Title: TEAD3 Transcriptional enhancer factor TEF-5 in Homo sapiens [Q99594]

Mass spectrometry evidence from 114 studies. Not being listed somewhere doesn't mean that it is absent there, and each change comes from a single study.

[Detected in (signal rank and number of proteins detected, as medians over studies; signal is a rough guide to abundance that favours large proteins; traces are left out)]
Hs 578T cells; no. 2100 of 5800 (1 study)
ACH-3P cells; no. 1400 of 2600 (1 study)
iPSC-derived cardioids; no. 2000 of 4600 (1 study)
BT-20 cells; no. 2900 of 8100 (1 study)
placental villi (Homo sapiens with Zika virus); no. 1800 of 3200 (1 study)
D283 Med cells; no. 3300 of 9600 (1 study)
CHME3 cells; no. 2100 of 3800 (1 study)
placental villi; no. 1900 of 3200 (1 study)
TIG-3 cells; no. 2900 of 6700 (1 study)
HMC3 cells; no. 3200 of 8100 (2 studies, 2800 to 3600)
urothelial cells; no. 3200 of 7500 (1 study)
MDA-MB-468 cells; no. 3600 of 8800 (2 studies, 2200 to 5000)
stratum corneum; no. 2300 of 3500 (1 study)
urothelial cells (Homo sapiens with BK polyomavirus); no. 3300 of 7500 (1 study)
KCNR cells; no. 3600 of 8700 (1 study)
22Rv1 cells; no. 3500 of 7300 (1 study)
renal proximal tubular epithelial cells (Homo sapiens with BK polyomavirus); no. 3600 of 7500 (1 study)
MDA-MB-231 cells; no. 3400 of 6600 (5 studies, 2600 to 5200)
HFFF-TERT fibroblasts (Homo sapiens with human cytomegalovirus); no. 3200 of 5800 (1 study)
mammary epithelial and breast cancer cell lines; no. 2800 of 4300 (1 study)
foreskin fibroblasts; no. 4000 of 9000 (1 study)
renal proximal tubular epithelial cells; no. 3700 of 7500 (1 study)
ERα-CALUX cells; no. 2900 of 4700 (1 study)
fibroblasts (Homo sapiens with Murine respirovirus); no. 3700 of 7300 (1 study)
fibroblasts; no. 3700 of 7300 (3 studies, 3600 to 4700)
IMR-90 cells; no. 3800 of 7500 (1 study)
Calu-3 cells (Homo sapiens with Severe acute respiratory syndrome coronavirus 2); no. 3800 of 7400 (1 study)
dermal fibroblasts; no. 3500 of 6200 (2 studies, 3200 to 3900)
K029A cells; no. 3600 of 6300 (1 study)
U2OS cells; no. 4200 of 8300 (4 studies, 1200 to 6400)
MEL202 R625G-DEG cells; no. 4200 of 7900 (1 study)
fibroblasts (Homo sapiens with Human betaherpesvirus 5); no. 3900 of 6900 (1 study)
T47D cells; no. 3600 of 5900 (1 study)
Mast97 cells; no. 4400 of 8700 (1 study)
placenta barrier model; no. 4000 of 7200 (1 study)
MCF7 cells; no. 4300 of 8200 (2 studies, 2800 to 5800)
cardiac organoids; no. 3900 of 6600 (1 study)
embryonic stem cells; no. 4600 of 9300 (2 studies, 3900 to 5400)
thoracic aorta; no. 4000 of 6800 (1 study)
luminal progenitor cells; no. 3700 of 5800 (1 study)
iPSC-derived cardiomyocytes; no. 4000 of 6500 (3 studies, 2900 to 4200)
Panc 10.05 cells; no. 3700 of 5500 (1 study)
MAST109 cells; no. 4700 of 8700 (1 study)
Ishikawa cells; no. 4100 of 6800 (1 study)
ovarian tumor; no. 4700 of 8900 (1 study)
MRC-5 cells (Homo sapiens with Simian adenovirus Y25 with Severe acute respiratory syndrome coronavirus 2); no. 3900 of 5900 (1 study)
OVCAR-8 cells; no. 3900 of 6000 (1 study)
Caco-2 cells (Homo sapiens with Severe acute respiratory syndrome coronavirus 2); no. 4000 of 6300 (2 studies, 3100 to 4900)
induced hepatocytes; no. 3900 of 5900 (1 study)
MRC-5 cells; no. 3900 of 5900 (1 study)
prostate cancer organoids; no. 4300 of 7100 (1 study)
kidney tubular epithelial cells; no. 4900 of 9200 (1 study)
mesenchymal stem cells; no. 4200 of 6800 (1 study)
breast; no. 4000 of 5900 (1 study)
organotypic epidermis; no. 4200 of 6700 (1 study)
HepG2 cells; no. 4700 of 8200 (4 studies, 3800 to 5800)
embryoid bodies; no. 5200 of 9500 (1 study)
gastric cancer cell lines; no. 4600 of 7500 (1 study)
proximal tubular epithelial cells; no. 4300 of 6400 (1 study)
mesangial cells; no. 4500 of 6800 (1 study)
colorectal tumor; no. 5400 of 10000 (1 study)
HEK293 cells; no. 4600 of 7100 (2 studies, 4200 to 5000)
SH-SY5Y cells; no. 5300 of 9400 (3 studies, 3900 to 5700)
Huh7 cells; no. 4700 of 7200 (1 study)
induced pluripotent stem cells; no. 4900 of 8000 (7 studies, 3000 to 5900)
glioma stem cells; no. 5200 of 8500 (2 studies, 4600 to 5700)
K562 cells; no. 4900 of 7700 (4 studies, 3200 to 5700)
Caco-2 cells; no. 4800 of 7400 (1 study)
PC-3 cells; no. 5300 of 9000 (1 study)
prostate cancer cells; no. 5600 of 9600 (1 study)
SW1990 cells; no. 4800 of 7000 (1 study)
HT-29 cells; no. 5600 of 9400 (2 studies, 4600 to 6600)
A549 cells (Homo sapiens with Influenza A virus); no. 5500 of 8600 (1 study)
DLD-1 cells; no. 5800 of 9300 (2 studies, 5600 to 6100)
HEK293 Flp-In cells; no. 5700 of 8400 (1 study)
LNCaP cells; no. 6200 of 8800 (1 study)
LS180 cells; no. 7300 of 11000 (1 study)

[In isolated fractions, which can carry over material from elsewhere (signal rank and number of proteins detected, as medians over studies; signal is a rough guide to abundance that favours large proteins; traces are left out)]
U2OS cells, chromatin; no. 800 of 3100 (1 study)
Huh7 cells, nucleus; no. 1300 of 4200 (1 study)
fibroblasts, nucleus (Homo sapiens with Murine respirovirus); no. 2000 of 6600 (1 study)

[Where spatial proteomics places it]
nucleus; NCI-H1568 cells, NCI-H1975 cells, NCI-H2009 cells
nucleus, including speckles; HCC827 cells
nucleosol; NCI-H322 cells

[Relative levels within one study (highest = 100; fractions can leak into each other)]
urinary tract cancer cells 100, thyroid cancer cells 99, esophagus cancer cell lines 81, breast cancer cell lines 78, down to haematopoietic and lymphoid cancer cell lines 26
embryoid bodies 100, foreskin fibroblasts 66, embryonic stem cells 49
U2OS cells 100, RPE1 cells 84, HCT116 cells 72, HEK293T cells 26
fractions of neural stem cells: nucleus 100, whole 27, cytosol 14

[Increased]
embryoid bodies differentiated from human HS980 embryonic stem cells vs human HS980 embryonic stem cells | embryoid body differentiation vs undifferentiated stem cells | 2× (n=3)
human HCT-116 colon cancer cells | CB039 (24 h) vs DMSO | 1.6× (n=4)
human HEK293 wild-type cells | hypoxia (1% O2, 1 week) vs normoxia (21% O2) | 1.6× (n=3)
human HT-1080 fibrosarcoma cells | elesclomol with CuCl2 vs vehicle (DMSO) | 1.3× (n=3)
H9 human embryonic stem cells differentiating into induced neurons by NGN2 induction | day 1 vs day 0 of neuronal differentiation | 1.3× (n=2)
H9 human embryonic stem cells differentiating into induced neurons by NGN2 induction | day 4 vs day 0 of neuronal differentiation | 1.4× (n=2)
human induced pluripotent stem cells differentiated into keratinocytes in culture | day 17 of differentiation vs day 0 | 1.8× (n=5)
human KOLF2.1J iPSCs differentiated into neurons in culture | day 3 of neuronal differentiation vs undifferentiated iPSCs | 1.6× (n=5)
human Ff-I01 iPSCs differentiated into hepatocyte-like cells in 2D culture | day 4 of differentiation vs day 0 iPSCs | 1.8× (n=2)
human Ff-I01 iPSCs differentiated into hepatocyte-like cells in 2D culture | day 7 of differentiation vs day 0 iPSCs | 2.1× (n=3)
human Ff-I01 iPSCs differentiated into hepatocyte-like cells in 2D culture | day 9 of differentiation vs day 0 iPSCs | 2× (n=3)
human Ff-I01 iPSCs differentiated into hepatocyte-like cells in 2D culture | day 11 of differentiation vs day 0 iPSCs | 1.7× (n=3)
human MCF10A cells | TGF-β1 (10 days) vs untreated | 1.3× (n=2)
human MCF7 breast cancer cells | tamoxifen-resistant (TAMR) vs parental, both serum-starved and unstimulated | 4× (n=3)
human MCF7 breast cancer cells | tamoxifen-resistant (TAMR) cells with 4-hydroxytamoxifen vs parental cells in normal medium | 2.1× (n=3)
in vitro differentiated human SGBS adipocytes | 10 µM TCBPA vs DMSO (8 days) | 1.8× (n=4)
human SW1222 colorectal cancer cells | hypoxia vs normoxia, both at pH 6.4 | 2.3× (n=3)
human SW1222 colorectal cancer cells | acidic pH 6.4 vs pH 7.4, both in hypoxia | 1.9× (n=3)

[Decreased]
human 22Rv1 prostate cancer cells vs human RWPE-1 benign prostate epithelial cells | 22Rv1 prostate cancer cells vs benign RWPE-1 cells, both in MEM | 3× (n=3)
primary human brain astrocytes cultured from healthy cortical tissue | HIV-1 and SARS-CoV-2 co-infection vs mock | 1.4× (n=3)
10-week cortical organoids differentiated from human induced pluripotent stem cells vs human induced pluripotent stem cells (UCLiOO017-A-1 line) | cortical organoids (IDMA medium) vs undifferentiated iPSCs | quantified only in iPSC (n=3)
cultured human cells | FBL knockdown vs scrambled control, 48 h | 1.4× (n=3)
patient-derived GNS166 glioma stem cells cultured as adherent neural stem cell cultures | 5 µM FRB44 vs untreated | 4.7× (n=4)
patient-derived GNS166 glioma stem cells cultured as adherent neural stem cell cultures | 5 µM FRB56 vs untreated | 3.2× (n=4)
human HT-29 colorectal adenocarcinoma cells | 25 µM mitragynine (24 h) vs DMSO vehicle | quantified only in vehicle control (n=5)
proliferative early-passage human IMR90 lung fibroblasts | Inflachromene (5 days) vs untreated | 1.9× (n=3)
human iPSC-derived cells carrying doxycycline-inducible NGN2, cultured feeder-free | day 7 of neuronal induction vs undifferentiated iPSCs | 3.7× (n=3)
human KOLF2.1J iPSCs differentiated into neurons in culture | day 10 of neuronal differentiation vs undifferentiated iPSCs | 1.9× (n=5)
human KOLF2.1J iPSCs differentiated into neurons in culture | day 14 of neuronal differentiation vs undifferentiated iPSCs | 2.9× (n=5)
human KOLF2.1J iPSCs differentiated into neurons in culture | day 21 of neuronal differentiation vs undifferentiated iPSCs | 2.2× (n=5)
human KOLF2.1J iPSCs differentiated into neurons in culture | day 28 of neuronal differentiation vs undifferentiated iPSCs | 2.6× (n=5)
human NGN3-inducible iPSC-derived neurons (NGN3m line) differentiated in culture | day 5 vs day 3 of doxycycline-induced NGN3 differentiation | quantified only in Day 3 (n=3)
human MDA-MB-231 breast cancer cells | palbociclib (7 days) vs DMSO, in serum-containing medium | 1.4× (n=2)
human MDA-MB-231 breast cancer cells | palbociclib (7 days) vs DMSO, serum-free medium for the last 24 h | 1.5× (n=3)
human PC3 prostate cancer cells vs human RWPE-1 benign prostate epithelial cells | PC3 prostate cancer cells vs benign RWPE-1 cells, both in MEM | 3.9× (n=3)
human WI-38 fibroblast cells | aging vs control | 2×

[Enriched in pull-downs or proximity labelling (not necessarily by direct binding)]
Strep-Tactin pull-downs of SH-tagged bait proteins from tetracycline-induced human T-REx HEK293 Flp-In cells | YAP1 pull-down vs GFP alone pull-down | quantified only in YAP1 untreated (n=3)
streptavidin BioID pull-downs from human LX-2 hepatic stellate cells | BirA-YAP pull-down vs BirA empty | quantified only in BirA-YAP (n=3)
streptavidin BioID pull-downs from human LX-2 hepatic stellate cells | BirA-TAZ pull-down vs BirA empty | quantified only in BirA-TAZ (n=3)
streptavidin pull-downs of biotinylated proteins from human MRC-5/hTERT lung fibroblasts expressing TurboID fusions | IRF9-TurboID vs TurboID-GFP, both with IFN-α2 for 120 min | quantified only in IRF9 120 min (n=3)

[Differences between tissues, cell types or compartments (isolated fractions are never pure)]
Homo sapiens | foreskin fibroblasts vs HS980 embryonic stem cells | 1.3× higher (n=3)
human neural stem cells | nucleus vs whole cell input | 3.5× higher (n=4)
human neural stem cells | nucleus vs cytosol | 6.3× higher (n=4)

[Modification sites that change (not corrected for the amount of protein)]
S10 phosphorylation (Q99594): human RPE1 epithelial cells | DYRK1B-SFB overexpression (doxycycline, 36 h) vs DYRK1B control line | 2× higher (n=2)
S148 phosphorylation (Q99594): human BT-474 cells | 10% serum (10 min) vs untreated | 1.9× higher (n=4)
S148 phosphorylation (Q99594): human cardiac myocytes (HCM) in culture | 10% serum (10 min) vs untreated | 1.6× higher (n=4)
S148 phosphorylation (Q99594): human DLD-1 cells | 10% serum (10 min) vs untreated | 1.9× higher (n=4)
S148 phosphorylation (Q99594): human HaCaT cells | 10% serum (10 min) vs untreated | 1.6× higher (n=4)
S148 phosphorylation (Q99594): human MCF-7 breast cancer cells | FGF4 (1 h) vs untreated | 2.8× higher (n=3)
S148 phosphorylation (Q99594): human ML-1 cells | 10% serum (10 min) vs untreated | 2.5× higher (n=4)
S148 phosphorylation (Q99594): human RPE1 epithelial cells | DYRK1B-SFB overexpression (doxycycline, 36 h) vs DYRK1B control line | 2.5× higher (n=2)
S164 phosphorylation (Q99594): human HaCaT cells | 10% serum (10 min) vs untreated | 11× lower (n=4)